== Glycine zipper 2TM domain-containing protein (LOC123165757) in Triticum aestivum ==

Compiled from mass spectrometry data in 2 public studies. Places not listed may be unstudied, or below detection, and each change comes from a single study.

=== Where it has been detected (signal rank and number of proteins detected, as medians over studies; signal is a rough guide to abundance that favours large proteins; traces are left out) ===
• leaf — #810 of 4100 (1 study)
• root — #1500 of 6100 (1 study)

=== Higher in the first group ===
• leaves of hydroponically grown wheat seedlings (cultivar Leningradskaya 6); drought (20% PEG-6000, 8 days) vs control: 1.5-fold (n=3)